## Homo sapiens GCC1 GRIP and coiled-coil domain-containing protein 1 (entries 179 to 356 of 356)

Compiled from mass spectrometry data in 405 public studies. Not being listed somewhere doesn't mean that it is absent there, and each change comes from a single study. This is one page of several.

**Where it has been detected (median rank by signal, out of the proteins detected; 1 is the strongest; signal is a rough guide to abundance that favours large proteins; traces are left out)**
- Ishikawa cells  #3600 of 6800 (1 study)
- monocyte-derived macrophages  #3300 of 5700 (4 studies, 2200 to 4000)
- NB1 cells  #4000 of 8300 (2 studies, 3400 to 4600)
- U2OS cells  #3800 of 7600 (5 studies, 2800 to 5100)
- Jurkat cells  #3800 of 7500 (8 studies, middle half 2700 to 4100)
- iPSC-derived retinal pigment epithelium  #3800 of 7600 (1 study)
- colorectal tumor  #3900 of 8000 (2 studies, 3700 to 4200)
- dentate gyrus  #3100 of 4900 (1 study)
- Panc 10.05 cells  #3300 of 5500 (1 study)
- MDA-MB-231 cells  #3700 of 6800 (10 studies, middle half 3000 to 4000)
- SW480 cells  #3800 of 7400 (6 studies, 740 to 5100)
- MRC-5 cells (Homo sapiens with Simian adenovirus Y25 with Severe acute respiratory syndrome coronavirus 2)  #3400 of 5900 (1 study)
- SK-MEL-147 cells  #4000 of 8000 (1 study)
- NCI-H1975 cells  #4000 of 7900 (1 study)
- PC-3 cells  #3800 of 7200 (6 studies, 2900 to 5000)
- OVCAR-8 cells  #3500 of 6000 (1 study)
- A549 cells  #3900 of 7400 (13 studies, middle half 3300 to 4300)
- A375 cells  #3700 of 6800 (7 studies, 2000 to 5300)
- cancer-associated fibroblasts  #3700 of 6700 (2 studies, 3000 to 4400)
- retinal pigment epithelium  #3800 of 7100 (1 study)
- astrocytes (Homo sapiens with Severe acute respiratory syndrome coronavirus 2)  #3400 of 5600 (1 study)
- MRC-5 cells  #3500 of 5900 (1 study)
- colorectal cancer organoids  #3600 of 6200 (1 study)
- LM2 cells  #3900 of 7400 (1 study)
- vertebra bone marrow  #3300 of 5400 (1 study)
- trophectoderm-like cells  #4200 of 8600 (1 study)
- HT-1080 cells  #4200 of 8500 (2 studies, 3500 to 5000)
- A549-ACE2 cells (Homo sapiens with Severe acute respiratory syndrome coronavirus 2)  #3600 of 6300 (1 study)
- U937 cells  #3800 of 6800 (2 studies, 3400 to 4200)
- tumor  #3600 of 6200 (1 study)
- breast tumor  #3500 of 5800 (2 studies, 3100 to 3900)
- A549-ACE2 cells  #3700 of 6300 (1 study)
- PNT1A cells  #3400 of 5300 (1 study)
- TEX cells  #3800 of 6800 (1 study)
- cholangiocytes  #4000 of 7500 (1 study)
- mammary xenograft tumor (Homo sapiens with Mus musculus)  #4200 of 8100 (1 study)
- blood neutrophils  #3300 of 5000 (1 study)
- stem cell-derived islets  #3200 of 4700 (1 study)
- HEK293 Flp-In cells  #4200 of 8400 (1 study)
- HCT116 cells  #3800 of 6700 (15 studies, middle half 3200 to 4200)
- iPSC-derived cardiomyocytes  #4300 of 8800 (2 studies, 3300 to 5400)
- esophagus  #3600 of 5900 (2 studies, 3400 to 3700)
- JeKo-1 cells  #3500 of 5500 (1 study)
- BLM cells  #4100 of 7700 (1 study)
- proximal tubular epithelial cells  #3700 of 6400 (1 study)
- NCI-H1568 cells  #4000 of 7200 (1 study)
- pancreatic tumor  #4300 of 8200 (2 studies, 3800 to 4700)
- iPSC-derived neuronal cells  #4100 of 7600 (1 study)
- KCNR cells  #4400 of 8700 (1 study)
- colon cancer cells  #3700 of 6100 (1 study)
- CD34+ hematopoietic stem/progenitor cells  #4000 of 7000 (1 study)
- liver spheroids  #3700 of 5900 (1 study)
- Flp-In 293 cells  #4100 of 7700 (1 study)
- SK-N-BE(2) cells  #4100 of 7600 (1 study)
- MOLT-4 cells  #3500 of 5600 (2 studies, 3200 to 3900)
- Mast97 cells  #4400 of 8700 (1 study)
- lentoid bodies  #4400 of 8700 (1 study)
- Caco-2 cells (Homo sapiens with Severe acute respiratory syndrome coronavirus 2)  #3700 of 6100 (2 studies, 3300 to 4200)
- DLD-1 cells  #4500 of 8900 (3 studies, 3700 to 5000)
- endothelial colony forming cells  #4400 of 8300 (1 study)
- pancreatic islets  #4000 of 6900 (1 study)
- H1299 cells  #4200 of 7500 (2 studies, 4100 to 4300)
- bronchial epithelial cells  #3600 of 5500 (1 study)
- granulosa cells  #3500 of 5200 (2 studies, 3000 to 3900)
- OVSAHO cells  #3400 of 5000 (1 study)
- U251 cells  #4000 of 6600 (2 studies, 3500 to 4500)
- cultured cancer cells  #4500 of 8300 (1 study)
- HMy2.C1R cells  #4300 of 7700 (1 study)
- HUVEC-CS cells  #3800 of 5900 (1 study)
- MAST109 cells  #4600 of 8700 (1 study)
- Flp-In T-REx 293 cells  #4500 of 8300 (1 study)
- HPAC cells  #3900 of 6100 (1 study)
- T-ALL cells  #4300 of 7500 (1 study)
- induced hepatocytes  #3800 of 5900 (1 study)
- cerebral organoids  #4100 of 6900 (2 studies, 3900 to 4400)
- skin  #3600 of 5400 (1 study)
- iPSC-derived neural cells  #4500 of 8300 (1 study)
- HMC3 cells  #4500 of 8100 (2 studies, 3900 to 5100)
- LX-2 cells  #4300 of 7300 (2 studies, 4200 to 4400)
- placenta barrier model  #4300 of 7200 (1 study)
- bronchial epithelial cells (Homo sapiens with Severe acute respiratory syndrome-related coronavirus)  #3700 of 5400 (1 study)
- hESC-derived organoids  #4300 of 7200 (1 study)
- iPSC-derived microglia  #4100 of 6500 (1 study)
- MV4-11 cells  #4400 of 7400 (3 studies, 3600 to 5000)
- exocrine pancreas parenchyma  #3900 of 5900 (1 study)
- organotypic epidermis  #4200 of 6700 (1 study)
- AsPC-1 cells  #4200 of 6700 (1 study)
- cervical squamous cell carcinoma cells  #4100 of 6300 (1 study)
- JHOC-5 cells  #4300 of 6900 (2 studies, 3500 to 5100)
- induced pluripotent stem cells  #4500 of 7700 (8 studies, middle half 4400 to 5100)
- HEK293T cells  #4400 of 7300 (15 studies, middle half 3300 to 4900)
- choroid plexus organoids  #4100 of 6300 (1 study)
- PANC-1 cells  #4600 of 7800 (3 studies, 3600 to 5100)
- SNU-C5 cells (Homo sapiens with Escherichia coli)  #5000 of 9100 (1 study)
- skin organoid epidermis  #4400 of 7100 (1 study)
- articular chondrocytes  #4400 of 7200 (1 study)
- Ewing sarcoma cells  #4500 of 7300 (1 study)
- SNU-C5 cells  #4700 of 8000 (1 study)
- U1 cells (Homo sapiens with Human immunodeficiency virus 1)  #4200 of 6400 (1 study)
- iPSC-derived endothelial cells  #4300 of 6700 (1 study)
- microglia  #4500 of 7200 (1 study)
- IMR-90 cells  #4600 of 7500 (1 study)
- AML cells  #4400 of 6600 (1 study)
- HAP1 cells  #4700 of 7600 (5 studies, 3400 to 5300)
- intestinal organoid monolayers (Homo sapiens with microbial community)  #4300 of 6300 (1 study)
- gastric cancer cell lines  #4700 of 7500 (1 study)
- CD4+ T cells  #4800 of 7700 (2 studies, 4300 to 5200)
- THP-1 cells  #4300 of 6100 (3 studies, 2300 to 4600)
- midbrain organoids  #4300 of 6300 (1 study)
- LPS141 cells  #5000 of 8200 (1 study)
- NCI-H2030 cells  #4400 of 6200 (1 study)
- MIA PaCa-2 cells  #4600 of 6800 (5 studies, 2100 to 5400)
- OPM-2 cells  #5000 of 8100 (1 study)
- dermal fibroblasts  #4800 of 7100 (2 studies, 3900 to 5700)
- OECM-1 cells  #4600 of 6700 (1 study)
- liver sinusoidal endothelial cells  #4700 of 6800 (1 study)
- cultured breast cell line  #4800 of 6900 (1 study)
- A2780 cells  #4900 of 7300 (1 study)
- medulloblastoma  #5200 of 8200 (1 study)
- medulloblastoma tumor  #5300 of 8300 (1 study)
- induced neurons  #5100 of 7600 (3 studies, 3300 to 5600)
- D283 Med cells  #6000 of 9600 (1 study)
- prefrontal cortex  #5700 of 8500 (1 study)
- LP-1 cells  #5600 of 8100 (1 study)
- SEM cells  #5600 of 8100 (1 study)
- SW1463 cells  #5900 of 8600 (1 study)

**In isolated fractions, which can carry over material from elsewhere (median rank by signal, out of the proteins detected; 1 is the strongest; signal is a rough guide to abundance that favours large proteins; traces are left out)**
- Huh7 cells, cytoplasm  #1300 of 5700 (1 study)
- A549 cells, late endosomes (Homo sapiens with Influenza A virus)  #2100 of 7200 (1 study)

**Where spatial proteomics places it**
- nucleosol (UniProt gives cytoplasm and Golgi)  HCC827 cells, MCF7 cells, NCI-H322 cells
- nucleus (UniProt gives cytoplasm and Golgi)  NCI-H1975 cells, NCI-H727 cells

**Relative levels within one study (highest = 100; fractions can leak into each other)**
- SK-BR-3 cells 100, MCF7 cells 74, HCC70 cells 66, HCC1954 cells 66, down to BT-549 cells 56
- SUM185PE cells 100, HCC1937 cells 89, MDA-MB-453 cells 75, MDA-MB-468 cells 69, down to HCC2157 cells 35
- HCT116 cells 100, HEK293T cells 87, RPE1 cells 83, U2OS cells 49
- MCF7 cells 100, SK-MEL-2 cells 76, A431 cells 74, NCI-H2030 cells 65, down to LPS141 cells 36
- SW1990 cells 100, Panc 10.05 cells 78, PANC-1 cells 64, HPAC cells 57, down to MIA PaCa-2 cells 47
- fractions of HEK293T cells: whole 100, microsomes 70, SEC61b-positive ER membrane vesicles 52

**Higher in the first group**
- NS1 G184R vs NS1 G184 virus (dsRNA-binding mutant, F103/M106 background) — human A549 cells — quantified only in dsRBD mutant FM G184R (n=6)
- triple-negative breast tumor vs matched adjacent non-tumor tissue — surgically resected breast tissue from patients with triple-negative breast cancer — 1.9× (n=9)
- STM METTL3 inhibitor vs DMSO — cultured human cells — 1.4× (n=4)
- day 17 of differentiation vs day 0 — human induced pluripotent stem cells differentiated into keratinocytes in culture — 1.8× (n=5)
- day 14 of neuronal differentiation vs undifferentiated iPSCs — human KOLF2.1J iPSCs differentiated into neurons in culture — 2.9× (n=5)
- day 21 of neuronal differentiation vs undifferentiated iPSCs — human KOLF2.1J iPSCs differentiated into neurons in culture — 2.5× (n=5)
- day 7 of differentiation vs day 0 iPSCs — human Ff-I01 iPSCs differentiated into hepatocyte-like cells in 2D culture — 1.4× (n=3)
- day 11 of differentiation vs day 0 iPSCs — human Ff-I01 iPSCs differentiated into hepatocyte-like cells in 2D culture — 1.4× (n=3)
- day 13 of differentiation vs day 0 iPSCs — human Ff-I01 iPSCs differentiated into hepatocyte-like cells in 2D culture — 1.7× (n=3)
- day 17 of differentiation vs day 0 iPSCs — human Ff-I01 iPSCs differentiated into hepatocyte-like cells in 2D culture — 2.6× (n=2)
- day 21 of differentiation vs day 0 iPSCs — human Ff-I01 iPSCs differentiated into hepatocyte-like cells in 2D culture — 2.2× (n=3)
- hepatocellular carcinoma tumor vs adjacent non-tumor tissue — liver tissue from patients with hepatocellular carcinoma — 1.9× (n=124)
- 10 nM R1881 vs ethanol vehicle — human LNCaP cells grown in charcoal-stripped serum medium — 1.5× (n=3)
- TGF-β1 (10 days) vs untreated — human MCF10A cells — 1.5× (n=2)
- FGF2 (24 h) vs control — human MCF-7 breast cancer cells — 1.9× (n=3)
- FGF4 (24 h) vs control — human MCF-7 breast cancer cells — 1.7× (n=3)
- radioresistant vs parental (radiosensitive) — human MDA-MB-231 triple-negative breast cancer cells — 4× (n=3)
- 500 nM decitabine vs untreated — human SKOV3-IP1 ovarian cancer cells — 1.7× (n=3)
- TBXT-inhibiting DARPin D4 vs control DARPin E3_5, both with IGFBP3 knockout — human UM-Chor1 chordoma cells expressing Cas9 — 1.5× (n=3)

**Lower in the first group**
- 5 µM cvxIAA (3 h) vs DMSO (3 h) — human A431 Sac1-degron cells — 3.1× (n=3)
- PR8 wild-type influenza A virus infection vs mock — human A549 cells — quantified only in mock (n=6)
- cortical organoids (IDMA medium) vs undifferentiated iPSCs — 10-week cortical organoids differentiated from human induced pluripotent stem cells vs human induced pluripotent stem cells (UCLiOO017-A-1 line) — 2× (n=3)
- hypoxia (1% O2, 1 week) vs normoxia (21% O2) — human HEK293 wild-type cells — 1.6× (n=3)
- day 14 of neuronal induction vs undifferentiated iPSCs — human iPSC-derived cells carrying doxycycline-inducible NGN2, cultured feeder-free — 1.5× (n=3)
- pitavastatin (24 h) vs DMSO, in BRAF-inhibitor resistant cells — human K029A melanoma cells — 1.4× (n=3)
- SW620 vs SW480 cells — human SW620 colorectal adenocarcinoma cells vs human SW480 colorectal adenocarcinoma cells — 1.3× (n=3)

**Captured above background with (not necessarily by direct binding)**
- Kir2.1 Δ314-315 mutant BioID vs transmembrane control BioID — BirA*-FLAG bait BioID streptavidin pull-downs from human Flp-In T-REx 293 cells — quantified only in Kir2.1 mutant (n=3)
- YAP1 antibody IP in parental cells vs YAP1 antibody IP in YAP1 knockout cells — endogenous immunopurifications from human HEK293A cells — 3.8× (n=3)
- BirA*-LSD1 pull-down vs BirA*-NLS — streptavidin pull-downs from human HEK293T cells transiently expressing BirA* fusion proteins — quantified only in LSD1 bait (n=3)
- late endosome/lysosome APEX2 (LAMTOR1) vs cytosolic APEX2 (NES) — streptavidin pull-downs of APEX2-biotinylated proteins from human HEK293T cells — 2.2× (n=3)
- wild-type ZFP36L1-APEX2 pull-down vs GFP-APEX2 control — streptavidin pull-downs of APEX2-labelled proteins from human HEK293T cells expressing APEX2 fusion constructs — 2.1× (n=3)
- UltraID-MALT1 wild type vs UltraID-P2A-MALT1 control — streptavidin pull-downs of biotin-labelled proteins from MALT1-knockout Jurkat cells reconstituted with UltraID constructs — quantified only in UltraID-MALT1 wt (n=3)
- UltraID-MALT1 R518A vs UltraID-P2A-MALT1 control — streptavidin pull-downs of biotin-labelled proteins from MALT1-knockout Jurkat cells reconstituted with UltraID constructs — quantified only in UltraID-MALT1 R518A (n=3)
- 1 µM XO44 probe vs no probe (DMSO only) — XO44 probe pull-downs from human MV4-11 cells — quantified only in Probe only (n=2)
- Rab27a-APEX2 pull-down vs NES-APEX2 pull-down — streptavidin pull-downs of biotinylated proteins from human umbilical vein endothelial cells (HUVEC) — 2.5× (n=3)
- Rab3b-APEX2 pull-down vs NES-APEX2 pull-down — streptavidin pull-downs of biotinylated proteins from human umbilical vein endothelial cells (HUVEC) — 2.2× (n=3)

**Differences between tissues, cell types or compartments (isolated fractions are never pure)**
- microsomes vs cell lysate — human HEK293T cells expressing cleavable epitope-tagged SEC61b — 1.5× lower (n=3)
- nucleus vs whole cell input — human neural stem cells — 1.5× higher (n=4)
- RKO cells vs iPSCs — Homo sapiens — 1.5× higher (n=3)

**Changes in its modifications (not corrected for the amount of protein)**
- S620 phosphorylation (Q96CN9): cisplatin for 24 h vs untreated, V5 control cells — human OVCAR5 ovarian cancer cells — 1.6× lower (n=4)
- S620 phosphorylation (Q96CN9): cisplatin for 24 h vs untreated, V5-CT45 cells — human OVCAR5 ovarian cancer cells — 1.9× lower (n=4)
- S620 phosphorylation (Q96CN9): 2 µM rosiglitazone vs solvent control — differentiated human SGBS adipocytes at day 12 — 1.6× higher (n=4)